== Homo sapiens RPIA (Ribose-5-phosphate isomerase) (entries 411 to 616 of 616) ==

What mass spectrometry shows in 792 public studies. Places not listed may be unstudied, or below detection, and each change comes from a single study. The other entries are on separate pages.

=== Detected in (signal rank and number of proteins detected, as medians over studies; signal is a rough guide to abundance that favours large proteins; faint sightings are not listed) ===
- mesenchymal stem cells; #4000 of 7200 (2 studies, 3800 to 4100)
- OV231 cells; #4000 of 7200 (1 study)
- NT2-D1 cells; #3300 of 5000 (1 study)
- iPSC-derived astrocytes; #3900 of 6800 (2 studies, 3800 to 4000)
- enteroids; #3800 of 6300 (1 study)
- adrenal gland; #3800 of 6300 (3 studies, 2400 to 3800)
- BJ-5ta cells; #3800 of 6400 (1 study)
- Flp-In 293 cells; #4200 of 7700 (1 study)
- stem cell-derived islets; #3300 of 4700 (1 study)
- OVCAR-3 cells; #4500 of 8700 (2 studies, 3900 to 5000)
- SK-OV-3 cells; #3400 of 4800 (1 study)
- cerebral cortex; #3600 of 5500 (1 study)
- HaCaT cells (Homo sapiens with Human alphaherpesvirus 1); #3700 of 5800 (1 study)
- MFM223 and MDA-MB-231 cells; #4100 of 6900 (1 study)
- keratinocytes; #3400 of 4900 (1 study)
- A549 cells (Homo sapiens with Simian adenovirus Y25 with Severe acute respiratory syndrome coronavirus 2); #3900 of 6400 (1 study)
- head and neck squamous cell carcinoma tumor; #4700 of 9200 (1 study)
- H4 cells; #3500 of 5100 (1 study)
- prefrontal cortex; #4600 of 8500 (1 study)
- NCI-H23 cells; #3900 of 6100 (2 studies, 2100 to 5700)
- EBC-1 cells; #4200 of 7100 (1 study)
- SCaBER cells; #3700 of 5400 (1 study)
- substantia nigra; #3600 of 5200 (1 study)
- THP-1 macrophages (Homo sapiens with Vaccinia virus); #4300 of 7200 (1 study)
- JJN-3 cells; #4700 of 8400 (1 study)
- HFFF-TERT fibroblasts; #4200 of 6900 (2 studies, 3400 to 5000)
- glioblastoma cells; #4300 of 7200 (3 studies, 3000 to 6700)
- HFFF-TERT fibroblasts (Homo sapiens with Vaccinia virus); #4300 of 6900 (2 studies, 3600 to 4900)
- umbilical vein endothelial cells; #3900 of 5900 (3 studies, 1800 to 4300)
- hESC-derived organoids; #4300 of 7200 (1 study)
- BT-549 cells; #4500 of 7500 (1 study)
- retinal pigment epithelium; #4400 of 7100 (1 study)
- double-positive cells; #3900 of 5800 (1 study)
- midbrain organoids; #4200 of 6300 (1 study)
- DAOY cells; #4400 of 7000 (1 study)
- neurons; #4000 of 5800 (1 study)
- skin fibroblasts; #4500 of 7300 (2 studies, 3200 to 5800)
- 1BR3-hTERT cells; #4500 of 7400 (1 study)
- LPS141 cells; #4300 of 6600 (1 study)
- microglia; #4500 of 7200 (1 study)
- BT-20 cells; #4800 of 8100 (1 study)
- SK-MEL-2 cells; #4300 of 6600 (1 study)
- iPSC-derived retinal pigment epithelium; #4700 of 7600 (1 study)
- cultured adipocytes; #4200 of 6000 (1 study)
- SK-MEL-28 cells; #5600 of 11000 (1 study)
- fibroblasts; #4700 of 7600 (1 study)
- induced neurons; #5000 of 8700 (2 studies, 5000 to 5100)
- OVCAR-8 cells; #4400 of 6600 (1 study)
- A-498 cells; #4700 of 7400 (1 study)
- foreskin fibroblasts; #4700 of 7200 (1 study)
- liver sinusoidal endothelial cells; #4600 of 6800 (1 study)
- prostate cancer organoids; #4700 of 7100 (1 study)
- cerebral organoids; #4800 of 7500 (3 studies, 3000 to 5000)
- proximal tubular epithelial cells; #4400 of 6400 (1 study)
- HFFF-TERT fibroblasts (Homo sapiens with Human betaherpesvirus 5); #4900 of 7800 (1 study)
- articular chondrocytes; #4800 of 7200 (1 study)
- HEK293 Flp-In cells; #5200 of 8400 (1 study)
- NCI-H929 cells; #5300 of 8500 (1 study)
- embryoid bodies; #4900 of 7200 (1 study)
- MEL202 R625G-DEG cells; #5200 of 7900 (1 study)
- iPSC-derived astrocytes (Homo sapiens with JC polyomavirus); #5200 of 7600 (1 study)
- IMR-90 cells; #5200 of 7500 (1 study)
- COR-L24 cells; #5600 of 8500 (1 study)
- kidney tubular epithelial cells; #6000 of 9200 (1 study)
- iPSC-derived cardiomyocytes; #6500 of 11000 (1 study)
- iPSC-derived macrophages; #6000 of 9100 (1 study)
- MAST109 cells; #6000 of 8700 (1 study)

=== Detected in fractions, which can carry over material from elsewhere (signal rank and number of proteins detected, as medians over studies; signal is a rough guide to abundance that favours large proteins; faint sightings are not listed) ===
- SW480 cells, culture medium; #540 of 5100 (1 study)
- DiFi cells, supermeres; #250 of 1100 (2 studies, 160 to 350)
- Jurkat cells, extracellular vesicles; #630 of 4600 (1 study)
- glioblastoma cells, culture medium; #620 of 2300 (1 study)
- blood plasma, depleted of abundant proteins; #740 of 3100 (2 studies, 270 to 1200)
- LS1034 cells, culture medium; #1000 of 5700 (1 study)
- BLaER1 cells, chromatin; #1400 of 4800 (1 study)
- K562 cells, NP-40-soluble fraction; #1600 of 5400 (1 study)

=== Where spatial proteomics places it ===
- cytosol; SGBS adipocytes, SGBS preadipocytes, THP-1 cells, A549 cells

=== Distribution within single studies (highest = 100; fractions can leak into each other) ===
- haematopoietic and lymphoid cancer cell lines 100, large intestine cancer cell lines 73, pleura cancer cell lines 72, soft tissue cancer cell lines 61, down to central nervous system cancer cell lines 33
- HCC38 cells 100, CAL-51 cells 89, MCF7 cells 81, BT-20 cells 79, down to T47D cells 37
- HT-29 cells 100, RKO cells 72, induced pluripotent stem cells 28
- Kasumi-1 cells 100, ME-1 cells 99, PLB-985 cells 84, KG-1 cells 81, down to OCI-AML3 cells 19
- SH-4 cells 100, G-361 cells 72, RPMI-7951 cells 58, A375 cells 55, down to SK-MEL-1 cells 28
- HPB-ALL cells 100, COG-LL-317 cells 94, MOLT-3 cells 72, Jurkat cells 68, down to COG-LL-394h cells 36
- SU.86.86 cells 100, KYSE-270 cells 88, COR-L24 cells 33, TT cells 23
- Jurkat cells 100, HEK293T cells 29, SK-N-AS cells 28, CAL-33 cells 18
- HCT116 cells 100, U2OS cells 71, HEK293T cells 62, RPE1 cells 22
- HepG2 cells 100, PH5CH hepatocytes 70, HuH-6 cells 59, HuH-1 cells 53, down to SNU-182 cells 32
- Jurkat cells 100, NCI-H2030 cells 40, K562 cells 38, BLM cells 35, down to LPS141 cells 16
- Panc 10.05 cells 100, MIA PaCa-2 cells 61, AsPC-1 cells 59, HPAC cells 58, down to PANC-1 cells 36
- K562 cells 100, RKO cells 97, HepG2 cells 54, MCF7 cells 40, down to GAMG cells 6
- HepG2 cells 100, PH5CH cells 70, Huh-6 cells 59, PH5CM-LTb1 cells 57, down to SNU-182 cells 32
- fractions of neural stem cells: cytosol 100, whole 95, nucleus 33
- MOLM-16 cells 100, NOMO-1 cells 90, K562 cells 40
- fractions of MDA-MB-231 cells: motile vesicles 100, large extracellular vesicles 76, blebbisomes 70, small extracellular vesicles 11

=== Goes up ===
- NS1 G184R vs NS1 G184 virus (dsRNA-binding mutant, F103/M106 background) [human A549 cells]: 1.6-fold (n=6)
- 7 days storage vs immediate processing, citrate tube [large extracellular vesicles isolated from blood plasma of healthy adults]: 4.9-fold (n=3)
- COVID-19 patients vs healthy controls [high-abundance-protein-depleted serum from adult humans]: 1.3-fold (n=7)
- SARS-CoV-2 infection (24 h) vs mock [human Calu-3 cells]: 1.6-fold (n=3)
- day 43 vs day 0 of differentiation [human cerebral organoids derived from stem cells]: 1.4-fold (n=4)
- day 120 vs day 0 of differentiation [human cerebral organoids derived from stem cells]: 1.9-fold (n=4)
- HSV-1 infection 36 h vs 0 h [human gingival fibroblasts cultured in vitro]: 1.6-fold (n=3)
- BRG1 knockout after 8 months vs early time point [human HCT116 colorectal cancer cells]: 1.5-fold (n=2)
- hypoxia (1% O2, 1 week) vs normoxia (21% O2) [human HEK293 wild-type cells]: 1.7-fold (n=3)
- MG132 vs DMSO in cysteine-free medium [human HEK293T cells]: 1.6-fold (n=4)
- day 11 vs day 7 of culture [human hematopoietic stem cells cultured ex vivo]: 2.1-fold (n=4)
- narciclasine (24 h) vs DMSO [human HMC3 microglial cells]: 1.6-fold (n=3)
- Torin2 (24 h) vs DMSO [human HMC3 microglial cells]: 1.6-fold (n=3)
- NCGC-6782 (1 µM, 24 h) vs DMSO [human HT-1080 cells]: 1.8-fold (n=4)
- 25 µM mitragynine (24 h) vs DMSO vehicle [human HT-29 colorectal adenocarcinoma cells]: 1.5-fold (n=5)
- day 1 vs day 0 of neuronal differentiation [H9 human embryonic stem cells differentiating into induced neurons by NGN2 induction]: 2-fold (n=2)
- day 2 vs day 0 of neuronal differentiation [H9 human embryonic stem cells differentiating into induced neurons by NGN2 induction]: 3.3-fold (n=2)
- day 4 vs day 0 of neuronal differentiation [H9 human embryonic stem cells differentiating into induced neurons by NGN2 induction]: 2.2-fold (n=2)
- day 6 vs day 0 of neuronal differentiation [H9 human embryonic stem cells differentiating into induced neurons by NGN2 induction]: 1.5-fold (n=2); this study has 2 more such comparisons
- iPSC 201B7 vs parental dermal fibroblasts [human induced pluripotent stem cells 201B7 vs human dermal fibroblasts HDF1388 in culture]: 1.7-fold (n=3)
- basal-out suspension culture vs Matrigel culture, both in differentiation medium for 6 days [human jejunal enteroids derived from adult stem cells]: 2.2-fold (n=4)
- chronic BRAF-inhibitor resistant vs parental, both DMSO-treated [human K029A melanoma cells]: 1.6-fold (n=3)
- stimulation (anti-CD3/CD28, IL-12, IL-18, 18 h) vs IL-2 only [IL-2 expanded human MAIT cells isolated from blood and cultured]: 1.5-fold (n=4)
- 12 h after enzymatic dissociation vs undissociated monolayer [human induced pluripotent stem cell-derived retinal pigment epithelium monolayers]: 1.4-fold (n=3)
- FT671 vs DMSO, undifferentiated [human SH-SY5Y neuroblastoma cells]: 2.1-fold (n=3)
- 2 days after wounding vs 1 day after wounding [full-thickness skin biopsies from leg wounds of healthy older adults]: 1.8-fold (n=14)
- 7 days after wounding vs 1 day after wounding [full-thickness skin biopsies from leg wounds of healthy older adults]: 1.4-fold (n=14)
- abrocitinib 4 weeks vs before treatment, lesional skin [skin tape strips from adults with moderate-to-severe atopic dermatitis, abrocitinib arm]: 3.3-fold (n=11)
- postoperative leakage vs no leakage, day 1 after surgery [postoperative abdominal drain fluid from patients after pancreatic surgery]: 1.5-fold (n=14)
- chronic vs acute stimulation at day 6 [in vitro stimulated primary human T cells]: 1.6-fold (n=3)
- hTERT and SV40 T antigen immortalization vs parental cells [human TIG-3 diploid fibroblasts]: 3.9-fold (n=4)
- c-Myc expression vs hTERT/SV40-immortalized cells [human TIG-3 diploid fibroblasts]: 2.2-fold (n=4)
- H-RAS G12V expression vs hTERT/SV40-immortalized cells [human TIG-3 diploid fibroblasts]: 1.9-fold (n=4)

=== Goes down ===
- vemurafenib (24 h) vs untreated [human A375 melanoma cells]: 1.5-fold (n=3)
- adrenocortical tumour vs normal adrenal tissue [adrenal gland tissue from children]: 1.5-fold (n=32)
- TGS1 knockdown vs control shRNA [human acute myeloid leukaemia cells]: 1.9-fold (n=3)
- about 26 weeks vs about 20 weeks of gestation [albumin-depleted amniotic fluid from pregnant women]: 2.3-fold (n=7)
- triple-negative breast tumor vs matched adjacent non-tumor tissue [surgically resected breast tissue from patients with triple-negative breast cancer]: 2.1-fold (n=9)
- IKKα knockout vs wild type [human colorectal cancer patient-derived organoid cells]: 1.8-fold (n=3)
- p53 and p62 double knockdown vs control shRNA [cultured human cancer cells carrying mutant p53 R273H]: 3.2-fold (n=2)
- FBL knockdown vs scrambled control, 48 h [cultured human cells]: 1.5-fold (n=3)
- FBL knockdown vs scrambled control, 96 h [cultured human cells]: 1.6-fold (n=3)
- 14 days of differentiation (PBS) vs undifferentiated [human neural stem cells differentiated in culture for 14 days vs human neural stem cells in culture]: 1.8-fold (n=3)
- gefitinib-resistant HCC827/GR vs parental HCC827 [human HCC827 lung adenocarcinoma cells]: 2.4-fold (n=3)
- CSC-enriched spheroids in serum-free 3D culture vs adherent parental cells in serum-containing medium [human HCT116 colorectal cancer cells]: 2.3-fold (n=3)
- MRPS27 knockout vs wild type [human HEK293 cells]: 2-fold (n=4)
- MRPS31 knockout vs wild type [human HEK293 cells]: 1.5-fold (n=4)
- GTPBP8 knockout vs wild type [mitochondria isolated from human HEK293 cells]: 2-fold (n=3)
- COX6B1 knockout vs wild type [human HEK293 cells]: 1.6-fold (n=3)
- cPDS vs untreated [human HEK293T cells]: 1.7-fold (n=5)
- miR-34a vs negative control siRNA [human HEK293T cells]: 1.3-fold (n=5)
- abasic-modified miR-34a vs negative control siRNA [human HEK293T cells]: 1.3-fold (n=5)
- miR-940 overexpression vs control pre-miR transfection [human HT-1080 fibrosarcoma cells]: 3.5-fold (n=4)
- day 7 of neuronal induction vs undifferentiated iPSCs [human iPSC-derived cells carrying doxycycline-inducible NGN2, cultured feeder-free]: 2.3-fold (n=3)
- passage 0 vs day 17 of differentiation [human induced pluripotent stem cells differentiated into keratinocytes in culture]: 2.5-fold (n=5)
- day 5 vs day 0 of doxycycline-induced NGN3 differentiation [human NGN3-inducible iPSC-derived neurons (NGN3m line) differentiated in culture]: 2.2-fold (n=3)
- day 5 vs day 3 of doxycycline-induced NGN3 differentiation [human NGN3-inducible iPSC-derived neurons (NGN3m line) differentiated in culture]: 2.7-fold (n=3)
- day 9 of differentiation vs day 0 iPSCs [human Ff-I01 iPSCs differentiated into hepatocyte-like cells in 2D culture]: 1.5-fold (n=3)
- day 11 of differentiation vs day 0 iPSCs [human Ff-I01 iPSCs differentiated into hepatocyte-like cells in 2D culture]: 1.9-fold (n=3)
- day 13 of differentiation vs day 0 iPSCs [human Ff-I01 iPSCs differentiated into hepatocyte-like cells in 2D culture]: 2.5-fold (n=3)
- day 17 of differentiation vs day 0 iPSCs [human Ff-I01 iPSCs differentiated into hepatocyte-like cells in 2D culture]: 3.7-fold (n=2)
- day 21 of differentiation vs day 0 iPSCs [human Ff-I01 iPSCs differentiated into hepatocyte-like cells in 2D culture]: 3.7-fold (n=3)
- PMA vs untreated, in SNORD91A-inactivated cells [human K562 cells with SNORD91A gene inactivated]: 1.6-fold (n=4)
- 10 nM R1881 vs ethanol vehicle [human LNCaP cells grown in charcoal-stripped serum medium]: 1.7-fold (n=3)
- day 15 of differentiation vs day 0, wild type [human LUHMES cells differentiated towards neurons in culture]: 10-fold (n=3)
- TGF-β1 (10 days) vs untreated [human MCF10A cells]: 1.4-fold (n=2)
- long-term estrogen-deprived (LTED) cells in their own estrogen-free medium vs parental cells in normal medium [human MCF7 breast cancer cells]: 1.8-fold (n=3)
- long-term estrogen deprivation vs parental regular medium [human MCF7 breast cancer cells]: 1.6-fold (n=3)
- palbociclib (7 days) vs DMSO, in serum-containing medium [human MDA-MB-231 breast cancer cells]: 1.6-fold (n=2)
- palbociclib (7 days) vs DMSO, serum-free medium for the last 24 h [human MDA-MB-231 breast cancer cells]: 1.4-fold (n=3)
- PC3 prostate cancer cells vs benign RWPE-1 cells, both in MEM [human PC3 prostate cancer cells vs human RWPE-1 benign prostate epithelial cells]: 1.5-fold (n=3)
- day 3 vs day 0 of neuronal induction, 2D culture [human ReNcell neural stem cells differentiated into neurons]: 1.9-fold (n=2)
- day 8 vs day 0 of neuronal induction, 2D culture [human ReNcell neural stem cells differentiated into neurons]: 2.2-fold (n=2)
- day 18 vs day 0 of neuronal induction, 2D culture [human ReNcell neural stem cells differentiated into neurons]: 2.2-fold (n=2)
- day 8 vs day 0 of neuronal induction, 3D culture [human ReNcell neural stem cells differentiated into neurons]: 1.5-fold (n=2)
- CTCF degradation by IAA (48 h) vs untreated [human SEM B-cell acute lymphoblastic leukemia cells carrying an auxin-inducible degron on CTCF]: 1.3-fold (n=3)
- differentiated vs undifferentiated, wild type [human SH-SY5Y neuroblastoma cells]: 2-fold (n=3)
- retinoic acid then retinoic acid plus TPA in 10% FBS for 6 days vs undifferentiated [human SH-SY5Y neuroblastoma cells]: 1.6-fold (n=3)
- retinoic acid in 3% FBS for 6 days vs undifferentiated [human SH-SY5Y neuroblastoma cells]: 1.7-fold (n=3)
- 500 nM decitabine vs untreated [human SKOV3-IP1 ovarian cancer cells]: 1.7-fold (n=3)
- primary ciliary dyskinesia vs cystic fibrosis before therapy [sputum of adults and adolescents]: 1.5-fold (n=29)
- PMA-differentiated M0 macrophages vs undifferentiated THP-1 monocytes [PMA-differentiated human THP-1 macrophages vs human THP-1 cells]: 1.9-fold (n=3)

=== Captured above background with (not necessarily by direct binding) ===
- TurboID-HMGB2 pull-down vs nuclear-localized TurboID control [streptavidin pull-downs of biotinylated proteins from human A375 melanoma cells expressing TurboID-HMGB2 vs streptavidin pull-downs of biotinylated proteins from human A375 melanoma cells expressing nuclear-localized TurboID]: 2.5-fold (n=3)
- TCL1A antibody pull-down vs IgG isotype control [immunoprecipitates from human chronic lymphocytic leukemia cells vs immunoprecipitates from human B-cell lysates]: quantified only in CLL TCL1A IP (n=3)
- GSE1-V5 pull-down vs untagged control pull-down, both etoposide-treated [anti-V5 pull-downs from human HAP1 cells]: 2.4-fold (n=3)
- GlcNAz labeling vs no GlcNAz [GlcNAz click-chemistry pull-downs from human HEK293T cells]: 4.7-fold (n=3)
- Tks5-BirA* pull-down vs BirA* alone pull-down [avidin pull-downs of biotinylated proteins from human MDA-MB-231 breast cancer cells stably expressing BirA* fusions, grown on gelatin with biotin]: 2.6-fold (n=2)
- DeltaPX-Tks5-BirA* pull-down vs BirA* alone pull-down [avidin pull-downs of biotinylated proteins from human MDA-MB-231 breast cancer cells stably expressing BirA* fusions, grown on gelatin with biotin]: 2.1-fold (n=2)
- anti-SUMO2/3 IP vs control IgG IP, in wild-type cells [immunoprecipitates from human U2OS cells]: 2.3-fold (n=3)

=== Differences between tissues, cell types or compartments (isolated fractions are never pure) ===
- late vs early endosomes, infected without amphotericin B [Homo sapiens A549 cells]: 2.1-fold higher (n=3)
- immune-enriched vs tumor-enriched cellular neighborhood [archival FFPE triple-negative breast cancer tissue, laser-microdissected cellular neighborhoods]: 3.2-fold higher (n=4)
- nucleus vs cytosol, resting cells [Homo sapiens CD4+ T cells]: 4.7-fold lower (n=3)
- membrane/organelle fraction vs cytosol, resting cells [Homo sapiens CD4+ T cells]: 2.7-fold lower (n=3)
- CD8+ T cells vs B cells [Homo sapiens]: 2-fold lower (n=4)
- exomeres vs extracellular vesicle pellet, 2D culture [conditioned medium of human DiFi colorectal cancer cells]: 5.3-fold higher (n=3)
- supermeres vs extracellular vesicle pellet, 2D culture [conditioned medium of human DiFi colorectal cancer cells]: 3.8-fold higher (n=3)
- FOXJ1-positive vs FOXJ1-negative epithelium [laser-microdissected epithelial cells from human fallopian tube lesions and high-grade serous carcinoma]: 1.9-fold lower (n=25)
- foreskin fibroblasts vs HS980 embryonic stem cells [Homo sapiens]: 1.4-fold lower (n=3)
- nuclear fraction vs cytoplasmic fraction [Homo sapiens HEK293F cells]: 2.1-fold lower (n=4)
- HLE cells vs PH5CH hepatocytes [Homo sapiens]: 1.8-fold lower (n=3)
- HT-29 cells vs iPSCs [Homo sapiens]: 3.5-fold higher (n=3)
- Huh-7 Lunet hepatoma cells vs HEK293 cells [Homo sapiens]: quantified only in HEK293 (n=4)
- MoVes vs small EVs [extracellular vesicles from human MDA-MB-231 breast cancer cells]: 9.5-fold higher (n=3)
- nucleus vs whole cell input [human neural stem cells]: 2.3-fold lower (n=4)
- nucleus vs cytosol [human neural stem cells]: 2.6-fold lower (n=4)
- ductal organoids vs exocrine tissue [Homo sapiens]: 3.7-fold lower (n=2)
- islets vs exocrine tissue, non-pregnant [Homo sapiens]: 2.4-fold lower (n=6)
- red blood cells vs dermal interstitial fluid [Homo sapiens]: quantified only in red blood cells (n=5)
- regulatory T cells vs conventional CD4+ T cells [Homo sapiens]: 1.6-fold lower (n=3)
- RKO cells vs iPSCs [Homo sapiens]: 2.6-fold higher (n=3)
- visceral vs subcutaneous adipose tissue [Homo sapiens]: 1.7-fold lower (n=32)

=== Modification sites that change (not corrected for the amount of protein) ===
- S106 phosphorylation (P49247): orthochromatic stage vs polychromatophilic stage [FACS-sorted erythroid cells from in vitro differentiation of human CD34+ hematopoietic stem and progenitor cells]: 2.4-fold higher (n=4)
- S106 phosphorylation (P49247): LB-100 (4 µM, 12 h) vs untreated [human SW-480 colorectal adenocarcinoma cells]: 1.6-fold higher (n=4)